## Brown adipose tissue lipids of Fads2 knockout versus wild-type mice, positive ion mode

Fads2 encodes delta-6 desaturase, the rate-limiting enzyme for making arachidonic acid and other long-chain polyunsaturated fatty acids from dietary precursors. Brown adipose tissue from young adult male knockout and wild-type C57BL/6J mice was extracted. It was analysed by reversed-phase LC-MS/MS in positive-ion mode, which covers triglycerides, diglycerides and choline phospholipids.

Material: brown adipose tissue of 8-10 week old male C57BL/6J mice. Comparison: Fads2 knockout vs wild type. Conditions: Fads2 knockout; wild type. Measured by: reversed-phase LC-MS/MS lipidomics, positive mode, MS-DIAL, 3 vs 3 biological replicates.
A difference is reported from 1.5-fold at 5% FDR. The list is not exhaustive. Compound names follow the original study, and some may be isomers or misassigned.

Of 719 compounds tested, 55 were higher and 80 lower in “Fads2 knockout” than in “wild type”.

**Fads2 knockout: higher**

| name | factor |
| --- | --- |
| PI 36:5 | 7.3x |
| PI 37:5 | 5.4x |
| PI 38:2 | 5.3x |
| PI 38:6 | 3.9x |
| CAR 10:0 | 3.9x |
| PI 38:5 | 3.9x |
| PE 16:0_20:5 | 3.6x |
| PE P-18:0/20:5 | 3.5x |
| PE 36:6 | 3.3x |
| PC 31:2 | 3.3x |
| PI 34:2 | 3.2x |
| PI 36:3 | 3.1x |
| PC 34:5 | 2.9x |
| PI 36:2 | 2.9x |
| PE P-16:0/20:5 | 2.8x |
| PE 16:1_18:2 | 2.7x |
| PE 14:0_18:2 | 2.7x |
| PS 34:2 | 2.5x |
| CL 32:1_34:2 | 2.5x |
| PI 40:5 | 2.4x |
| PC 16:1_18:2 | 2.4x |
| PE O-36:4 | 2.4x |
| PE 34:4 | 2.3x |
| DG 18:0_20:5 | 2.3x |
| TG O-18:1_18:1_18:2 | 2.2x |
| PS 44:11 | 2.2x |
| PI 36:1 | 2.2x |
| NAE 22:4 | 2.2x |
| PE 16:0_16:1 | 2.2x |
| PI 34:1 | 2.2x |
| PC 38:7 | 2.2x |
| CL 32:0_34:2 | 2.1x |
| TG O-18:2_18:1_18:1 | 2.1x |
| PE P-16:0/18:2 | 2.1x |
| PE 17:1_18:2 | 2.1x |
| PE P-16:0/16:1 | 2x |
| CL 34:2_34:3 | 2x |
| PC O-34:3 | 2x |
| PE 18:0_20:5 | 2x |
| PS 38:5 | 2x |
| PC 16:0_20:5 | 2x |
| TG O-14:1_18:1_18:1 | 1.9x |
| PE 18:1_20:5 | 1.8x |
| PE 18:0_22:5 | 1.8x |
| PC 16:0_16:1 | 1.8x |
| PS 18:0_22:5 | 1.8x |
| PC 36:5 | 1.8x |
| PE 16:0_18:2 | 1.8x |
| TG 8:0_16:1_18:2 | 1.8x |
| PE P-18:1/20:5 | 1.7x |
| CL 34:2_36:4 | 1.7x |
| TG O-16:0_18:2_22:5 | 1.7x |
| PC 34:3 | 1.7x |
| TG O-18:1_16:0_18:2 | 1.6x |
| PC 18:2_18:2 | 1.6x |

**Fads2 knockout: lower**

| name | factor |
| --- | --- |
| PC 18:0_20:3 | 12x |
| PC 18:0_20:4 | 9x |
| LPC 20:4 | 8.9x |
| LPC 20:3 | 8.2x |
| PC 42:10 | 7.2x |
| PC 38:4 | 7x |
| LPE 20:4 | 6.4x |
| PS 38:3 | 6.3x |
| TG 18:0_18:0_22:6 | 5.4x |
| PC 16:0_20:4 | 5.4x |
| PC 20:4_22:6 | 4.9x |
| DG 16:0_20:4 | 4.8x |
| PC 40:4 | 4.7x |
| PI 34:0 | 4.7x |
| TG 18:2_22:6_22:6 | 4.6x |
| DG 18:0_22:6 | 4.4x |
| PE P-18:0/22:4 | 4.2x |
| PS 38:4 | 4.2x |
| PC 39:4 | 4.2x |
| PC 43:9 | 4.2x |
| TG 16:0_18:0_22:6 | 4.1x |
| TG 15:0_15:0_17:0 | 3.9x |
| TG 18:2_20:4_22:6 | 3.8x |
| DG 16:0_22:6 | 3.8x |
| PE P-18:0/20:4 | 3.7x |
| NAE 18:3 | 3.6x |
| DG 18:0_20:4 | 3.5x |
| PE P-16:0/20:4 | 3.3x |
| TG 18:2_22:5_22:6 | 3.2x |
| DG 18:1_22:6 | 3.1x |
| PC 38:3 | 3x |
| PE 18:0_20:4 | 3x |
| PE P-16:0/22:4 | 3x |
| TG 16:0_18:0_18:0 | 3x |
| PE P-20:0/20:4 | 2.9x |
| TG 18:1_18:3_22:6 | 2.9x |
| CL 36:4_38:5 | 2.9x |
| PE 18:1_20:4 | 2.9x |
| CE 18:0 | 2.8x |
| LPC 22:6 | 2.8x |
| TG 18:1_22:5_22:6 | 2.8x |
| TG 18:0_18:1_22:6 | 2.7x |
| TG 18:1_18:2_22:6 | 2.7x |
| PE 16:1_20:4 | 2.7x |
| DG 18:2_22:6 | 2.7x |
| TG 16:0_17:0_18:0 | 2.7x |
| TG 18:1_18:1_22:6 | 2.6x |
| TG 18:0_22:1_22:6 | 2.6x |
| PE 38:5 | 2.5x |
| PE 40:4 | 2.5x |
| TG 16:0_18:0_20:0 | 2.5x |
| PE P-14:0/20:4 | 2.5x |
| TG 18:2_18:3_22:6 | 2.5x |
| PI 38:4 | 2.5x |
| TG 18:2_20:3_22:6 | 2.4x |
| TG 18:2_18:2_18:4 | 2.4x |
| PC 22:6_22:6 | 2.4x |
| TG 18:2_18:2_22:6 | 2.4x |
| TG 16:0_16:0_22:6 | 2.4x |
| TG 18:1_18:2_22:4 | 2.4x |
| PE 37:4 | 2.3x |
| TG 20:1_18:2_22:6 | 2.3x |
| PE 16:0_20:4 | 2.3x |
| TG 18:1_18:2_20:4 | 2.3x |
| PC 18:2_20:4 | 2.2x |
| TG 16:0_18:2_22:5 | 2.2x |
| PC 18:0_22:6 | 2.2x |
| TG 16:0_18:0_19:0 | 2.1x |
| TG 18:2_18:2_20:4 | 2.1x |
| TG 16:0_22:1_22:6 | 2.1x |
| TG 16:0_18:2_22:6 | 2.1x |
| TG 16:0_18:1_22:6 | 2.1x |
| TG 20:1_18:2_24:6 | 2x |
| TG 18:2_18:2_16:4 | 2x |
| TG 18:1_18:2_24:6 | 1.9x |
| TG 18:1_18:2_24:5 | 1.9x |
| TG 18:0_18:0_18:1 | 1.8x |
| TG 16:0_19:0_18:1 | 1.8x |
| PE 38:4 | 1.8x |
| TG 18:2_20:5_22:6 | 1.7x |

Species carrying 20:4 or 20:3, such as PC 18:0_20:4, PC 18:0_20:3 and LPC 20:4, drop most strongly. Several triglycerides and diglycerides carrying 22:6 also decline. Many PI species and some PE and PC species annotated with 20:5 rise, but acyl assignments from MS/MS cannot resolve double-bond positions.